Homo sapiens BASP1 Brain acid soluble protein 1 (entries 1 to 240 of 1201)

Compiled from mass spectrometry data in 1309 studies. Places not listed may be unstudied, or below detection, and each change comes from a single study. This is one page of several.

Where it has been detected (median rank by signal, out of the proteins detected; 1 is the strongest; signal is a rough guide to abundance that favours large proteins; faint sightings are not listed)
telencephalic organoids [#10 of 5900 (1 study)]
neurons [#14 of 5800 (1 study)]
iPSC-derived neural cells [#20 of 8300 (1 study)]
double-positive cells [#17 of 5800 (1 study)]
dorsolateral prefrontal cortex [#14 of 2800 (1 study)]
iPSC-derived midbrain dopaminergic neurons [#26 of 6800 (2 studies, 12 to 41)]
LM3 cells [#33 of 5300 (1 study)]
pluripotent stem cell-derived neurons [#29 of 4100 (1 study)]
temporal lobe [#28 of 3800 (1 study)]
hippocampus [#36 of 4100 (3 studies, 13 to 120)]
iPSC-derived retinal pigment epithelium [#51 of 7600 (1 study)]
frontal lobe [#34 of 3000 (1 study)]
NCI-H2030 cells [#47 of 5600 (2 studies, 28 to 66)]
parietal cortex [#39 of 3700 (1 study)]
H460 cells [#40 of 3000 (1 study)]
hippocampal graft (Homo sapiens with Mus musculus) [#71 of 7600 (1 study)]
LPS141 cells [#72 of 6600 (1 study)]
occipital cortex [#61 of 3800 (1 study)]
cultured breast cell line [#83 of 6900 (1 study)]
brain [#63 of 3800 (5 studies, 14 to 85)]
HGEK-16 gingival keratinocytes [#58 of 3100 (1 study)]
LX-2 cells [#90 of 7300 (2 studies, 36 to 140)]
H1944 cells [#56 of 2700 (1 study)]
iPSC-derived neuronal cells [#96 of 7600 (1 study)]
iPSC-derived dopaminergic neurons [#100 of 8800 (1 study)]
HMC3 cells [#100 of 8100 (2 studies, 56 to 150)]
H1975 cells [#65 of 3000 (1 study)]
neutrophils [#69 of 2900 (5 studies, 8 to 130)]
articular chondrocytes [#35 of 730 (1 study)]
iPSC-derived skeletal muscle cells [#45 of 1200 (1 study)]
HGEK-16 gingival keratinocytes (Homo sapiens with Aggregatibacter aphrophilus) [#77 of 3300 (1 study)]
amygdala [#56 of 1700 (1 study)]
mammary xenograft tumor (Homo sapiens with Mus musculus) [#120 of 8100 (1 study)]
substantia nigra [#78 of 3200 (4 studies, 22 to 90)]
Ewing sarcoma cells [#120 of 7300 (1 study)]
cerebral organoids [#100 of 5400 (9 studies, middle half 63 to 450)]
retinal pigment epithelium [#120 of 7100 (1 study)]
skin mast cells [#80 of 2900 (1 study)]
induced neurons [#120 of 5900 (5 studies, 12 to 1200)]
BT-549 cells [#130 of 7000 (3 studies, 86 to 450)]
HGEK-16 gingival keratinocytes (Homo sapiens with Aggregatibacter aphrophilus with Aggregatibacter actinomycetemcomitans) [#93 of 3300 (1 study)]
cerebellum [#99 of 3700 (5 studies, 33 to 940)]
blastocyst [#130 of 5800 (1 study)]
cerebral cortex [#110 of 4600 (6 studies, 11 to 600)]
NCI-H1568 cells [#140 of 7200 (1 study)]
RCC4 cells [#140 of 6300 (1 study)]
bronchoalveolar lavage fluid (Homo sapiens with Severe acute respiratory syndrome coronavirus 2) [#48 of 720 (1 study)]
cortical neurons [#84 of 2200 (1 study)]
prefrontal cortex [#75 of 1600 (3 studies, 13 to 380)]
cortex-derived Silk-Ovarioids [#45 of 580 (1 study)]
OCI-AML3 cells [#130 of 4300 (3 studies, 110 to 290)]
mature monocyte-derived dendritic cells [#120 of 3800 (1 study)]
blood neutrophils [#120 of 3500 (10 studies, middle half 98 to 280)]
mature monocyte-derived dendritic cells (Homo sapiens with human herpesvirus 1) [#130 of 3800 (1 study)]
PNT1A cells [#150 of 5300 (1 study)]
monocyte-derived mature dendritic cells [#130 of 3900 (1 study)]
skin-derived mast cells [#130 of 4100 (1 study)]
middle temporal gyrus [#120 of 3200 (1 study)]
cortical organoids [#150 of 4800 (5 studies, 38 to 240)]
frontal cortex [#130 of 3500 (6 studies, 17 to 420)]
midbrain organoids [#140 of 4400 (2 studies, 11 to 270)]
RERF-LC-KJ cells [#120 of 3300 (1 study)]
A549 cells (Homo sapiens with Simian adenovirus Y25 with Severe acute respiratory syndrome coronavirus 2) [#180 of 6400 (1 study)]
monocyte-derived mature dendritic cells (Homo sapiens with Human alphaherpesvirus 1) [#140 of 3900 (1 study)]
adipose tissue mast cells [#130 of 3000 (1 study)]
granulosa cells [#150 of 4000 (4 studies, 51 to 540)]
proximal tubular epithelial cells [#190 of 6400 (1 study)]
HK-2 cells (Homo sapiens with Severe acute respiratory syndrome coronavirus 2) [#160 of 4300 (1 study)]
cholangiocytes [#210 of 7500 (1 study)]
BeWo b30 cells [#150 of 4000 (1 study)]
semen [#67 of 780 (1 study)]
WPMY-1 cells [#130 of 3100 (1 study)]
spleen [#140 of 3200 (1 study)]
monocyte-derived mature dendritic cells (Homo sapiens with Human alphaherpesvirus 2) [#150 of 3900 (1 study)]
hCMEC/D3 cells [#180 of 5500 (2 studies, 130 to 230)]
AC16 cells [#200 of 6500 (2 studies, 180 to 220)]
SK-N-BE(2) cells (Homo sapiens with Human alphaherpesvirus 3) [#190 of 5600 (1 study)]
premotor cortex [#150 of 3700 (1 study)]
HGEK-16 gingival keratinocytes (Homo sapiens with Aggregatibacter actinomycetemcomitans) [#150 of 3300 (1 study)]
retina [#160 of 4100 (2 studies, 86 to 240)]
sensorimotor cortex [#150 of 3200 (1 study)]
MCF7-TR cells [#93 of 1300 (1 study)]
A549-ACE2 cells (Homo sapiens with Severe acute respiratory syndrome-related coronavirus) [#200 of 5700 (1 study)]
neural stem cell spheroids [#140 of 2600 (1 study)]
lung microvascular endothelial cells [#180 of 4600 (1 study)]
neural progenitor cells [#220 of 6500 (4 studies, 32 to 830)]
epithelial cells [#150 of 2900 (1 study)]
bronchial epithelial cells (Homo sapiens with Severe acute respiratory syndrome-related coronavirus) [#200 of 5400 (1 study)]
Mono-Mac-6 cells [#220 of 6000 (1 study)]
IMR-32 cells [#160 of 3200 (1 study)]
NBL-S cells [#180 of 3900 (1 study)]
brainstem [#180 of 4000 (1 study)]
CuFi-5 cells [#170 of 3700 (1 study)]
HFFF2 cells (Homo sapiens with Human betaherpesvirus 5) [#240 of 6800 (1 study)]
differentiated neural progenitor cells [#220 of 5900 (1 study)]
valve interstitial cells [#260 of 7600 (1 study)]
T-REx-293 cells [#280 of 8900 (1 study)]
subplate [#87 of 830 (1 study)]
bronchial epithelial cells (Homo sapiens with Severe acute respiratory syndrome coronavirus 2) [#220 of 5400 (1 study)]
MRC-5 cells (Homo sapiens with Simian adenovirus Y25 with Severe acute respiratory syndrome coronavirus 2) [#230 of 5900 (1 study)]
PLB-985 cells [#240 of 5900 (1 study)]
lentoid bodies [#290 of 8700 (1 study)]
olfactory bulb [#170 of 3000 (2 studies, 56 to 290)]
HFFF2 cells [#260 of 6700 (1 study)]
olfactory neuroepithelial cells [#170 of 2900 (1 study)]
OVCAR-8 cells [#240 of 6000 (3 studies, 110 to 350)]
synovial fibroblasts [#150 of 2200 (3 studies, 33 to 160)]
decidua [#140 of 1900 (1 study)]
white matter [#150 of 2000 (6 studies, 64 to 580)]
iPSC-derived cortical neurons [#250 of 5500 (2 studies, 53 to 440)]
gingival fibroblasts (Homo sapiens with Human alphaherpesvirus 1) [#250 of 5200 (1 study)]
glioblastoma tumor [#190 of 3100 (1 study)]
mature monocyte-derived dendritic cells (Homo sapiens with human herpesvirus 2) [#210 of 3800 (1 study)]
A549-ACE2 cells (Homo sapiens with Severe acute respiratory syndrome coronavirus 2) [#260 of 5700 (3 studies, 200 to 1200)]
TT cells [#320 of 8100 (1 study)]
urinary bladder [#190 of 3100 (2 studies, 140 to 250)]
HUVEC-CS cells [#270 of 5900 (1 study)]
SeAx cells [#210 of 3500 (1 study)]
A549-hACE2 cells [#300 of 6700 (1 study)]
SGBS preadipocytes [#190 of 2600 (1 study)]
skeletal muscle organoids [#110 of 920 (1 study)]
THP-1 cells (Homo sapiens with Mycobacterium marinum) [#200 of 3100 (1 study)]
NCI-H23 cells [#270 of 5400 (2 studies, 250 to 300)]
lens [#110 of 880 (2 studies, 22 to 200)]
BT40 cells [#260 of 4600 (1 study)]
RC-K8 cells [#340 of 7800 (1 study)]
H226 cells [#220 of 3100 (1 study)]
Hs 578T cells [#300 of 5800 (1 study)]
MRC-5 cells [#230 of 3500 (3 studies, 190 to 1100)]
A549-hACE2 cells (Homo sapiens with Severe acute respiratory syndrome coronavirus 2) [#320 of 6700 (1 study)]
BE(2)-C cells [#290 of 5400 (2 studies, 170 to 420)]
Huh7 cells (Homo sapiens with Severe acute respiratory syndrome coronavirus 2) [#260 of 4200 (1 study)]
dermal fibroblasts [#310 of 5700 (9 studies, middle half 130 to 830)]
pluripotent stem cells [#310 of 5600 (1 study)]
A549 cells [#330 of 6200 (33 studies, middle half 110 to 640)]
chorionic villus [#110 of 680 (1 study)]
SK-OV-3 cells [#250 of 3400 (6 studies, 28 to 2100)]
A549-ACE2 cells [#330 of 5700 (3 studies, 210 to 1300)]
striatum [#130 of 840 (1 study)]
HEK293 Flp-In cells [#400 of 8400 (1 study)]
urothelial tumor cells [#270 of 3700 (1 study)]
trophectoderm stem cells [#240 of 3000 (1 study)]
coronary artery smooth muscle cells [#270 of 3600 (2 studies, 200 to 340)]
HCA2 fibroblasts [#200 of 2000 (1 study)]
gingival crevicular fluid (Homo sapiens with microbial community) [#220 of 2500 (1 study)]
iPSC-derived astrocytes (Homo sapiens with JC polyomavirus) [#400 of 7600 (1 study)]
hTERT RPE-1 cells [#390 of 7100 (3 studies, 350 to 1000)]
KYSE-270 cells [#420 of 8300 (1 study)]
bronchial epithelial cells [#280 of 3700 (3 studies, 180 to 470)]
NCI-H1650 cells [#270 of 3300 (1 study)]
naive pluripotent stem cells [#310 of 4300 (1 study)]
uterine fluid [#240 of 2400 (1 study)]
cord blood plasma [#59 of 150 (1 study)]
SK-HEP-1 cells [#290 of 3600 (1 study)]
COR-L24 cells [#450 of 8500 (1 study)]
gingival crevicular fluid [#150 of 880 (1 study)]
neural stem cells [#450 of 8400 (2 studies, 120 to 780)]
leukocytes [#150 of 880 (1 study)]
fibroblasts (Homo sapiens with human cytomegalovirus) [#400 of 6600 (1 study)]
low-density neutrophils [#280 of 3200 (1 study)]
MAST109 cells [#470 of 8700 (1 study)]
SCC-25 cells [#290 of 3300 (1 study)]
Flp-In T-REx 293 cells [#470 of 8300 (1 study)]
SD-1 cells [#390 of 5700 (1 study)]
AC16 cells (Homo sapiens with Severe acute respiratory syndrome coronavirus 2) [#340 of 4400 (1 study)]
brown adipocytes [#280 of 3100 (1 study)]
mesenchymal stem cells [#360 of 4800 (4 studies, 150 to 820)]
urothelial tumoroids [#320 of 3800 (1 study)]
SK-N-BE(2) cells [#420 of 6600 (2 studies, 130 to 710)]
U-87 MG cells [#450 of 7400 (3 studies, 340 to 2500)]
HMy2.C1R cells [#460 of 7700 (1 study)]
HFFF-TERT fibroblasts [#430 of 6900 (2 studies, 410 to 460)]
N/TERT-1 keratinocytes [#430 of 6900 (1 study)]
colon submucosa/wall [#290 of 3000 (1 study)]
H441 cells [#460 of 7600 (3 studies, 210 to 530)]
naive B cells [#300 of 3300 (2 studies, 200 to 400)]
1BR3-hTERT cells [#450 of 7400 (1 study)]
KGN cells [#340 of 4100 (3 studies, 320 to 470)]
lymph node perfusate [#200 of 1500 (1 study)]
astrocytes [#340 of 4000 (3 studies, 310 to 2300)]
aortic endothelial cells [#420 of 6100 (2 studies, 310 to 530)]
A549 cells (Homo sapiens with Human adenovirus C serotype 5) [#400 of 5600 (1 study)]
medulloblastoma [#470 of 7700 (2 studies, 94 to 850)]
medulla-derived Silk-Ovarioids [#130 of 580 (1 study)]
Mast97 cells [#500 of 8700 (1 study)]
A549 cells (Homo sapiens with Severe acute respiratory syndrome coronavirus 2) [#340 of 4100 (4 studies, 170 to 540)]
HFFF-TERT fibroblasts (Homo sapiens with Vaccinia virus) [#450 of 6900 (2 studies, 440 to 470)]
stem cell-derived cerebral organoids [#410 of 5600 (1 study)]
HFE145 cells [#270 of 2400 (1 study)]
SK-N-SH cells (Homo sapiens with Severe acute respiratory syndrome coronavirus 2) [#370 of 4600 (1 study)]
hepatic stellate cells [#440 of 6400 (1 study)]
metastatic pancreatic ductal adenocarcinoma tumor [#460 of 7000 (1 study)]
NB4 cells [#420 of 6000 (1 study)]
aortic valve [#340 of 3800 (1 study)]
monocyte-derived macrophages [#360 of 4300 (9 studies, middle half 260 to 610)]
nasal secretions [#210 of 1400 (1 study)]
pancreatic β-like cell spheroids [#270 of 2400 (1 study)]
induced hepatocytes [#430 of 5900 (1 study)]
HEK293A cells [#370 of 4400 (1 study)]
cerebellar cortex [#190 of 1100 (2 studies, 150 to 220)]
H292 cells [#230 of 1700 (1 study)]
H4 neuroglioma cells [#330 of 3500 (1 study)]
monocytes [#300 of 2900 (4 studies, 170 to 1700)]
epiretinal membrane [#190 of 1200 (1 study)]
Panc-1 cells [#420 of 5300 (9 studies, middle half 350 to 510)]
prostate [#290 of 2500 (5 studies, 47 to 480)]
Ewing sarcoma xenograft tumors (Homo sapiens with Mus musculus) [#430 of 5600 (1 study)]
A1847 cells [#390 of 4400 (1 study)]
HPDE cells [#290 of 2500 (1 study)]
HD-MB03 cells [#390 of 4300 (2 studies, 290 to 480)]
T24 cells [#520 of 7700 (2 studies, 320 to 720)]
bone marrow mesenchymal progenitor cells [#350 of 3500 (1 study)]
THP-1 cells [#420 of 5100 (15 studies, middle half 220 to 750)]
ACH-3P cells [#300 of 2600 (1 study)]
brain organoids (Homo sapiens with Oropouche virus) [#430 of 5200 (1 study)]
dental pulp stem cells [#390 of 4400 (1 study)]
B cells [#320 of 2900 (3 studies, 70 to 960)]
dermal interstitial fluid [#220 of 1300 (1 study)]
brain endothelial cells [#560 of 8500 (1 study)]
KCNR cells [#570 of 8700 (1 study)]
medulla oblongata [#330 of 2900 (1 study)]
inner limiting membrane [#160 of 670 (1 study)]
OCI-AML2 cells [#450 of 5200 (2 studies, 310 to 580)]
head and neck squamous cell carcinoma tumor [#600 of 9200 (1 study)]
placenta [#280 of 2100 (2 studies, 170 to 400)]
nasal epithelium ALI culture [#410 of 4300 (1 study)]
blood outgrowth endothelial cells [#570 of 8300 (1 study)]
spinal cord [#180 of 820 (1 study)]
Hs68 cells [#210 of 1200 (1 study)]
NLF cells [#380 of 3600 (1 study)]
oral squamous cell carcinoma tissue [#260 of 1700 (1 study)]
lung airway cells [#250 of 1500 (1 study)]
lung endothelial cells [#600 of 8500 (1 study)]
umbilical vein endothelial cells [#420 of 4100 (6 studies, 180 to 2500)]
skin fibroblasts [#410 of 3900 (10 studies, middle half 280 to 540)]
liver endothelial cells [#600 of 8400 (1 study)]
tumor [#510 of 6200 (1 study)]
stem cell-derived islets [#450 of 4700 (1 study)]
HFF-1 cells [#450 of 4700 (4 studies, 230 to 810)]
kidney tubular epithelial cells [#640 of 9200 (1 study)]